Sus scrofa caldesmon isoform X8 (XP_020934829.1)

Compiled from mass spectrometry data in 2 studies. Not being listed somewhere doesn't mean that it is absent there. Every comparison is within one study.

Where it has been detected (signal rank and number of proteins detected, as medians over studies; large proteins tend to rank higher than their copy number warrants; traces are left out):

heart — no. 580 of 1700 (1 study)
skeletal muscle — no. 880 of 2100 (1 study)
skeletal muscle (upper arm) — no. 840 of 1600 (1 study)
skeletal muscle (thigh) — no. 920 of 1700 (1 study)